# Protein abundance in mouse spleen across adult life stages (rows 1–276 of 8305)

Spleens were taken from adult mice aged 4 to 20 months after the circulation was flushed with saline, and their proteins were measured by label-free data-independent acquisition mass spectrometry. The spleen filters blood in its red pulp, which also holds many myeloid cells, and houses lymphocytes in its white pulp. All ages are pooled here to give a general picture of what the organ contains.

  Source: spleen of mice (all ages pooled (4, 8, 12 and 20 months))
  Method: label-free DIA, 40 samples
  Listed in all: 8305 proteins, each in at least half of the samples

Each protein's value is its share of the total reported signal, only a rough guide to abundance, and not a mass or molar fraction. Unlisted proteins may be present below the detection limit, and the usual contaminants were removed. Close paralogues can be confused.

| rank | gene | description | abundance (%) |
| --- | --- | --- | --- |
| 1 | Hbb-b1 | Hemoglobin subunit beta-1 | 14 |
| 2 | Hba | Hemoglobin subunit alpha | 6.1 |
| 3 | Actb | Actin, cytoplasmic 1 | 4.2 |
| 4 | H2ax | Histone H2AX | 3.7 |
| 5 | H2bc14/H2bc9/H2bc18/… | Histone H2B type 1-M | 3.5 |
| 6 | H4c1 | Histone H4 | 3.4 |
| 7 | H3-5/H3c1/H3c2/… | Histone H3.3C | 1.3 |
| 8 | Hba-a1 | Alpha globin 1 | 1 |
| 9 | Gapdh | Glyceraldehyde-3-phosphate dehydrogenase | 0.77 |
| 10 | Eef1a1 | Elongation factor 1-alpha 1 | 0.72 |
| 11 | H2ac20/Hist2h2aa1 | Histone H2A type 2-C | 0.63 |
| 12 | Pfn1 | Profilin-1 | 0.63 |
| 13 | Alb | Albumin | 0.61 |
| 14 | Ppia | Peptidyl-prolyl cis-trans isomerase A | 0.6 |
| 15 | Ftl1 | Ferritin light chain 1 | 0.44 |
| 16 | Hbb-bs | Beta-globin | 0.44 |
| 17 | Lcp1 | Plastin-2 | 0.44 |
| 18 | Tuba4a | Tubulin alpha-4A chain | 0.41 |
| 19 | Psap | Prosaposin | 0.38 |
| 20 | H1-2 | Histone H1.2 | 0.35 |
| 21 | Chil3 | Chitinase-like protein 3 | 0.35 |
| 22 | Arhgdia | Rho GDP-dissociation inhibitor 1 | 0.33 |
| 23 | Cfl1 | Cofilin-1 | 0.33 |
| 24 | Hmgb1 | High mobility group protein B1 | 0.31 |
| 25 | Coro1a | Coronin-1A | 0.29 |
| 26 | Mdh1 | Malate dehydrogenase, cytoplasmic | 0.29 |
| 27 | Tubb5 | Tubulin beta-5 chain | 0.28 |
| 28 | Hnrnpa2b1 | Heterogeneous nuclear ribonucleoproteins A2/B1 | 0.28 |
| 29 | Vim | Vimentin | 0.26 |
| 30 | Ca2 | Carbonic anhydrase 2 | 0.26 |
| 31 | Ppbp | Chemokine subfamily B Cys-X-Cys | 0.25 |
| 32 | Ywhae | 14-3-3 protein epsilon | 0.25 |
| 33 | Tuba1c | Tubulin alpha-1C chain | 0.24 |
| 34 | Ywhaz | 14-3-3 protein zeta/delta | 0.24 |
| 35 | Hsp90ab1 | Heat shock protein HSP 90-beta | 0.23 |
| 36 | Msn | Moesin | 0.23 |
| 37 | Hspa8 | Heat shock cognate 71 kDa protein | 0.23 |
| 38 | Tpm1 | Tropomyosin alpha-1 chain | 0.22 |
| 39 | Myl6 | Myosin light polypeptide 6 | 0.19 |
| 40 | Eno1 | Alpha-enolase | 0.19 |
| 41 | Hnrnpa3 | Heterogeneous nuclear ribonucleoprotein A3 | 0.19 |
| 42 | S100a9 | Protein S100-A9 | 0.19 |
| 43 | Mif | Macrophage migration inhibitory factor | 0.19 |
| 44 | Ldha | L-lactate dehydrogenase A chain | 0.19 |
| 45 | Prdx2 | Peroxiredoxin-2 | 0.19 |
| 46 | Fth1 | Ferritin heavy chain | 0.19 |
| 47 | Rac1 | Ras-related C3 botulinum toxin substrate 1 | 0.18 |
| 48 | Hsp90b1 | Endoplasmin | 0.18 |
| 49 | Tagln2 | Transgelin-2 | 0.17 |
| 50 | Ear6 | Ear6 protein | 0.17 |
| 51 | Slc25a5 | ADP/ATP translocase 2 | 0.17 |
| 52 | Pdia3 | Protein disulfide-isomerase A3 | 0.16 |
| 53 | Prdx1 | Peroxiredoxin-1 | 0.16 |
| 54 | Hspa5 | Endoplasmic reticulum chaperone BiP | 0.16 |
| 55 | Atp5f1b | ATP synthase F(1) complex catalytic subunit beta, mitochondrial | 0.16 |
| 56 | Cotl1 | Coactosin-like protein | 0.16 |
| 57 | S100a8 | Protein S100-A8 | 0.16 |
| 58 | Myh9 | Myosin-9 | 0.15 |
| 59 | Actn1 | Alpha-actinin-1 | 0.15 |
| 60 | Actr2 | Actin-related protein 2 | 0.14 |
| 61 | Ctsb | Cathepsin B | 0.14 |
| 62 | Nme1 | Nucleoside diphosphate kinase A | 0.13 |
| 63 | Rps27a | Ubiquitin-ribosomal protein eS31 fusion protein | 0.13 |
| 64 | Arhgdib | Rho GDP-dissociation inhibitor 2 | 0.13 |
| 65 | Sod1 | Superoxide dismutase [Cu-Zn] | 0.13 |
| 66 | Sh3bgrl3 | SH3 domain-binding glutamic acid-rich-like protein 3 | 0.13 |
| 67 | Eef2 | Elongation factor 2 | 0.13 |
| 68 | Rap1b | Ras-related protein Rap-1b | 0.13 |
| 69 | Arpc4 | Actin-related protein 2/3 complex subunit 4 | 0.13 |
| 70 | Pkm | Pyruvate kinase PKM | 0.12 |
| 71 | Tkt | Transketolase | 0.12 |
| 72 | Ighm | Immunoglobulin heavy constant mu | 0.12 |
| 73 | Anxa5 | Annexin A5 | 0.12 |
| 74 | Ran | GTP-binding nuclear protein Ran | 0.12 |
| 75 | Hnrnpk | Heterogeneous nuclear ribonucleoprotein K | 0.12 |
| 76 | Atp5f1a | ATP synthase F(1) complex subunit alpha, mitochondrial | 0.12 |
| 77 | Blvrb | Flavin reductase (NADPH) | 0.12 |
| 78 | Flna | Filamin-A | 0.12 |
| 79 | Tubb4a | Tubulin beta-4A chain | 0.12 |
| 80 | Rplp1 | Large ribosomal subunit protein P1 | 0.12 |
| 81 | Tmsb4x | Thymosin beta-4 | 0.12 |
| 82 | Ywhaq | 14-3-3 protein theta | 0.11 |
| 83 | Rps3 | Small ribosomal subunit protein uS3 | 0.11 |
| 84 | Calr | Calreticulin | 0.11 |
| 85 | Anp32a | Acidic leucine-rich nuclear phosphoprotein 32 family member A | 0.11 |
| 86 | Ca1 | Carbonic anhydrase 1 | 0.11 |
| 87 | Hnrnpu | Heterogeneous nuclear ribonucleoprotein U | 0.11 |
| 88 | Actr3 | Actin-related protein 3 | 0.1 |
| 89 | Myl12b | Myosin regulatory light chain 12B | 0.1 |
| 90 | Ctsd | Cathepsin D | 0.1 |
| 91 | Eif5a | Eukaryotic translation initiation factor 5A-1 | 0.1 |
| 92 | Txn | Thioredoxin | 0.1 |
| 93 | Rhoa | Transforming protein RhoA | 0.1 |
| 94 | Aldoa | Fructose-bisphosphate aldolase A | 0.099 |
| 95 | Rac2 | Ras-related C3 botulinum toxin substrate 2 | 0.098 |
| 96 | Tpi1 | Triosephosphate isomerase | 0.097 |
| 97 | H1-4 | Histone H1.4 | 0.096 |
| 98 | Mdh2 | Malate dehydrogenase, mitochondrial | 0.096 |
| 99 | Rpl14 | Large ribosomal subunit protein eL14 | 0.096 |
| 100 | Slc4a1 | Band 3 anion transport protein | 0.096 |
| 101 | Tln1 | Talin-1 | 0.096 |
| 102 | Lyz2 | Lysozyme C-2 | 0.092 |
| 103 | Cap1 | Adenylyl cyclase-associated protein 1 | 0.091 |
| 104 | Rpl13 | Large ribosomal subunit protein eL13 | 0.091 |
| 105 | Hnrnpd | Heterogeneous nuclear ribonucleoprotein D0 | 0.089 |
| 106 | Rps9 | Small ribosomal subunit protein uS4 | 0.089 |
| 107 | Hmgb2 | High mobility group protein B2 | 0.088 |
| 108 | Wdr1 | WD repeat-containing protein 1 | 0.087 |
| 109 | Park7 | Parkinson disease protein 7 homolog | 0.086 |
| 110 | Gpx1 | Glutathione peroxidase 1 | 0.086 |
| 111 | Aldh2 | Aldehyde dehydrogenase, mitochondrial | 0.085 |
| 112 | Rpl22 | Large ribosomal subunit protein eL22 | 0.085 |
| 113 | Tf | Serotransferrin | 0.085 |
| 114 | Tubb4b | Tubulin beta-4B chain | 0.084 |
| 115 | Rhog | Rho-related GTP-binding protein RhoG | 0.084 |
| 116 | Prdx5 | Peroxiredoxin-5, mitochondrial | 0.084 |
| 117 | Rpsa | Small ribosomal subunit protein uS2 | 0.083 |
| 118 | Pdia6 | Protein disulfide-isomerase A6 | 0.083 |
| 119 | Rpl30 | Large ribosomal subunit protein eL30 | 0.083 |
| 120 | Pcbp1 | Poly(rC)-binding protein 1 | 0.083 |
| 121 | Gstp1 | Glutathione S-transferase P 1 | 0.083 |
| 122 | Cdc42 | Cell division control protein 42 homolog | 0.083 |
| 123 | Serpinb1a | Leukocyte elastase inhibitor A | 0.082 |
| 124 | Rpl18 | Large ribosomal subunit protein eL18 | 0.082 |
| 125 | Gnai2 | Guanine nucleotide-binding protein G(i) subunit alpha-2 | 0.081 |
| 126 | Vcp | Transitional endoplasmic reticulum ATPase | 0.081 |
| 127 | Rps7 | Small ribosomal subunit protein eS7 | 0.08 |
| 128 | Hint1 | Adenosine 5'-monophosphoramidase HINT1 | 0.079 |
| 129 | Arpc3 | Actin-related protein 2/3 complex subunit 3 | 0.079 |
| 130 | S100a6 | Protein S100-A6 | 0.078 |
| 131 | Taldo1 | Transaldolase | 0.078 |
| 132 | Serpina1d | Alpha-1-antitrypsin 1-4 | 0.078 |
| 133 | Lmnb1 | Lamin-B1 | 0.077 |
| 134 | Rack1 | Small ribosomal subunit protein RACK1 | 0.077 |
| 135 | Rps18 | Small ribosomal subunit protein uS13 | 0.077 |
| 136 | Slc25a3 | Solute carrier family 25 member 3 | 0.076 |
| 137 | Hnrnpab | Heterogeneous nuclear ribonucleoprotein A/B | 0.076 |
| 138 | Capzb | F-actin-capping protein subunit beta | 0.076 |
| 139 | Akr1b1 | Aldo-keto reductase family 1 member B1 | 0.076 |
| 140 | Lsp1 | Lymphocyte-specific protein 1 | 0.075 |
| 141 | Rps14 | Small ribosomal subunit protein uS11 | 0.074 |
| 142 | Rps25 | Small ribosomal subunit protein eS25 | 0.074 |
| 143 | Calm1/Calm2/Calm3 | Calmodulin-1 | 0.074 |
| 144 | Tpm3 | Tropomyosin alpha-3 chain | 0.073 |
| 145 | Tubb6 | Tubulin beta-6 chain | 0.072 |
| 146 | Snrpe | Small nuclear ribonucleoprotein E | 0.072 |
| 147 | Ngp | Neutrophilic granule protein | 0.072 |
| 148 | Prg2 | Bone marrow proteoglycan | 0.072 |
| 149 | Pebp1 | Phosphatidylethanolamine-binding protein 1 | 0.071 |
| 150 | Eif4a1 | Eukaryotic initiation factor 4A-I | 0.071 |
| 151 | Rps20 | Small ribosomal subunit protein uS10 | 0.07 |
| 152 | Rps8 | Small ribosomal subunit protein eS8 | 0.07 |
| 153 | Rps4x | Small ribosomal subunit protein eS4 | 0.07 |
| 154 | H2-D1 | H-2 class I histocompatibility antigen, D-B alpha chain | 0.069 |
| 155 | Rps6 | Small ribosomal subunit protein eS6 | 0.069 |
| 156 | Gdi2 | Rab GDP dissociation inhibitor beta | 0.068 |
| 157 | Arpc5 | Actin-related protein 2/3 complex subunit 5 | 0.068 |
| 158 | Rps15a | Small ribosomal subunit protein uS8 | 0.067 |
| 159 | Ddx39b | Spliceosome RNA helicase Ddx39b | 0.067 |
| 160 | Rpl18a | Large ribosomal subunit protein eL20 | 0.067 |
| 161 | Rps21 | Small ribosomal subunit protein eS21 | 0.067 |
| 162 | Npm1 | Nucleophosmin | 0.066 |
| 163 | Rpl12 | Large ribosomal subunit protein uL11 | 0.066 |
| 164 | Rplp2 | Large ribosomal subunit protein P2 | 0.065 |
| 165 | Srsf3 | Serine/arginine-rich splicing factor 3 | 0.065 |
| 166 | Psme1 | Proteasome activator complex subunit 1 | 0.064 |
| 167 | Ddx3x | ATP-dependent RNA helicase DDX3X | 0.064 |
| 168 | Hnrnpa1 | Heterogeneous nuclear ribonucleoprotein A1 | 0.063 |
| 169 | Sumo2 | Small ubiquitin-related modifier 2 | 0.063 |
| 170 | Cox5a | Cytochrome c oxidase subunit 5A, mitochondrial | 0.063 |
| 171 | Mtco2 | Cytochrome c oxidase subunit 2 | 0.063 |
| 172 | Cox6b1 | Cytochrome c oxidase subunit 6B1 | 0.063 |
| 173 | Thbs1 | Thrombospondin-1 | 0.062 |
| 174 | Rpl10a | Large ribosomal subunit protein uL1 | 0.062 |
| 175 | Hspe1 | 10 kDa heat shock protein, mitochondrial | 0.062 |
| 176 | Rpl6 | Large ribosomal subunit protein eL6 | 0.062 |
| 177 | Anp32b | Acidic leucine-rich nuclear phosphoprotein 32 family member B | 0.062 |
| 178 | Pcbp2 | Poly(rC)-binding protein 2 | 0.062 |
| 179 | Arpc2 | Actin-related protein 2/3 complex subunit 2 | 0.062 |
| 180 | Rpl27a | Large ribosomal subunit protein uL15 | 0.061 |
| 181 | Ncl | Nucleolin | 0.061 |
| 182 | Ptprc | Receptor-type tyrosine-protein phosphatase C | 0.061 |
| 183 | Myl9 | Myosin regulatory light polypeptide 9 | 0.061 |
| 184 | Pgam1 | Phosphoglycerate mutase 1 | 0.06 |
| 185 | Hsp90aa1 | Heat shock protein HSP 90-alpha | 0.06 |
| 186 | Tpm4 | Tropomyosin alpha-4 chain | 0.06 |
| 187 | Rps16 | Small ribosomal subunit protein uS9 | 0.06 |
| 188 | Prdx6 | Peroxiredoxin-6 | 0.06 |
| 189 | Rpl4 | Large ribosomal subunit protein uL4 | 0.06 |
| 190 | Rab33b | Ras-related protein Rab-33B | 0.06 |
| 191 | Rpl19 | Large ribosomal subunit protein eL19 | 0.059 |
| 192 | Anxa6 | Annexin A6 | 0.059 |
| 193 | Atp5mf | ATP synthase F(0) complex subunit f, mitochondrial | 0.059 |
| 194 | Gna13 | Guanine nucleotide-binding protein subunit alpha-13 | 0.059 |
| 195 | Rpl7 | Large ribosomal subunit protein uL30 | 0.059 |
| 196 | Des | Desmin | 0.059 |
| 197 | Ahnak | AHNAK nucleoprotein (desmoyokin) | 0.059 |
| 198 | Clic1 | Chloride intracellular channel protein 1 | 0.059 |
| 199 | H2-Ab1 | H-2 class II histocompatibility antigen, A beta chain | 0.059 |
| 200 | Ighg2b | Immunoglobulin heavy constant gamma 2B | 0.059 |
| 201 | Bpgm | Bisphosphoglycerate mutase | 0.058 |
| 202 | Fga | Fibrinogen alpha chain | 0.058 |
| 203 | Sptan1 | Spectrin alpha chain, non-erythrocytic 1 | 0.058 |
| 204 | Uba1 | Ubiquitin-like modifier-activating enzyme 1 | 0.058 |
| 205 | Pgd | 6-phosphogluconate dehydrogenase, decarboxylating | 0.058 |
| 206 | Ckb | Creatine kinase B-type | 0.058 |
| 207 | Smap2 | Stromal membrane-associated protein 2 | 0.058 |
| 208 | Cox4i1 | Cytochrome c oxidase subunit 4 isoform 1, mitochondrial | 0.058 |
| 209 | Hspd1 | 60 kDa heat shock protein, mitochondrial | 0.058 |
| 210 | Tagln | Transgelin | 0.058 |
| 211 | Map3k19 | Mitogen-activated protein kinase kinase kinase 19 | 0.057 |
| 212 | Rab35 | Ras-related protein Rab-35 | 0.057 |
| 213 | Hnrnpc | Heterogeneous nuclear ribonucleoproteins C1/C2 | 0.057 |
| 214 | Rpl31 | Large ribosomal subunit protein eL31 | 0.057 |
| 215 | Cltc | Clathrin heavy chain 1 | 0.057 |
| 216 | Atox1 | Copper transport protein ATOX1 | 0.057 |
| 217 | Rpl7a | Large ribosomal subunit protein eL8 | 0.057 |
| 218 | Macroh2a1 | Core histone macro-H2A.1 | 0.056 |
| 219 | Psmb1 | Proteasome subunit beta type-1 | 0.056 |
| 220 | Rpl35a | Large ribosomal subunit protein eL33 | 0.056 |
| 221 | Rps3a | Small ribosomal subunit protein eS1 | 0.056 |
| 222 | Rpl11 | Large ribosomal subunit protein uL5 | 0.056 |
| 223 | Canx | Calnexin | 0.055 |
| 224 | Psma1 | Proteasome subunit alpha type-1 | 0.055 |
| 225 | Fermt3 | Fermitin family homolog 3 | 0.055 |
| 226 | Idh1 | Isocitrate dehydrogenase [NADP] cytoplasmic | 0.055 |
| 227 | Ptges3 | Prostaglandin E synthase 3 | 0.054 |
| 228 | Rps13 | Small ribosomal subunit protein uS15 | 0.054 |
| 229 | Capg | Macrophage-capping protein | 0.054 |
| 230 | Rpl13a | Large ribosomal subunit protein uL13 | 0.053 |
| 231 | Capza2 | F-actin-capping protein subunit alpha-2 | 0.053 |
| 232 | Arf5 | ADP-ribosylation factor 5 | 0.053 |
| 233 | Got2 | Aspartate aminotransferase, mitochondrial | 0.053 |
| 234 | Rps2 | Small ribosomal subunit protein uS5 | 0.053 |
| 235 | Rps26 | Small ribosomal subunit protein eS26 | 0.053 |
| 236 | Phpt1 | 14 kDa phosphohistidine phosphatase | 0.052 |
| 237 | Gimap4 | GTPase IMAP family member 4 | 0.052 |
| 238 | Apoa1 | Apolipoprotein A-I | 0.052 |
| 239 | Hnrnpf | Heterogeneous nuclear ribonucleoprotein F | 0.052 |
| 240 | Pnp | Purine nucleoside phosphorylase | 0.051 |
| 241 | Pf4 | Platelet factor 4 | 0.051 |
| 242 | Srsf6 | Serine/arginine-rich splicing factor 6 | 0.051 |
| 243 | Eef1g | Elongation factor 1-gamma | 0.051 |
| 244 | P4hb | Protein disulfide-isomerase | 0.051 |
| 245 | Mapk14 | Mitogen-activated protein kinase 14 | 0.051 |
| 246 | Crip1 | Cysteine-rich protein 1 | 0.05 |
| 247 | Rps28 | Small ribosomal subunit protein eS28 | 0.05 |
| 248 | Rpl3 | Large ribosomal subunit protein uL3 | 0.05 |
| 249 | Lgals1 | Galectin-1 | 0.05 |
| 250 | Pdia4 | Protein disulfide-isomerase A4 | 0.05 |
| 251 | Fgg | Fibrinogen gamma chain | 0.05 |
| 252 | Tmpo | Lamina-associated polypeptide 2, isoforms alpha/zeta | 0.05 |
| 253 | Mzb1 | Marginal zone B- and B1-cell-specific protein | 0.05 |
| 254 | S100a11 | Protein S100-A11 | 0.05 |
| 255 | Dstn | Destrin | 0.05 |
| 256 | Rps12 | Small ribosomal subunit protein eS12 | 0.049 |
| 257 | Rps27 | Small ribosomal subunit protein eS27 | 0.049 |
| 258 | Rpl23 | Large ribosomal subunit protein uL14 | 0.049 |
| 259 | Samhd1 | Deoxynucleoside triphosphate triphosphohydrolase SAMHD1 | 0.049 |
| 260 | Ppib | Peptidyl-prolyl cis-trans isomerase B | 0.049 |
| 261 | Rpl27 | Large ribosomal subunit protein eL27 | 0.048 |
| 262 | Sfpq | Splicing factor, proline- and glutamine-rich | 0.048 |
| 263 | Rps5 | Small ribosomal subunit protein uS7 | 0.047 |
| 264 | H2-Aa | H-2 class II histocompatibility antigen, A-B alpha chain | 0.047 |
| 265 | Pgk1 | Phosphoglycerate kinase 1 | 0.047 |
| 266 | Ahcy | Adenosylhomocysteinase | 0.047 |
| 267 | Gpi | Glucose-6-phosphate isomerase | 0.047 |
| 268 | Capza1 | F-actin-capping protein subunit alpha-1 | 0.046 |
| 269 | Sri | Sorcin | 0.046 |
| 270 | Fus | RNA-binding protein FUS | 0.046 |
| 271 | Fbl | rRNA 2'-O-methyltransferase fibrillarin | 0.046 |
| 272 | Hnrnpm | Heterogeneous nuclear ribonucleoprotein M | 0.045 |
| 273 | Vdac2 | Non-selective voltage-gated ion channel VDAC2 | 0.045 |
| 274 | Rpl32 | Large ribosomal subunit protein eL32 | 0.045 |
| 275 | B2m | Beta-2-microglobulin | 0.045 |
| 276 | Ctsz | Cathepsin Z | 0.044 |

Hemoglobin chains lead the list even though blood was flushed out, which is expected because red-pulp erythrocytes are retained in the spleen. Histones and leukocyte cytoskeletal proteins such as plastin-2 and coronin-1A reflect the organ's densely packed immune cells. Neutrophil and platelet proteins also rank high, including S100-A9, chitinase-like protein 3 and the platelet chemokine Ppbp.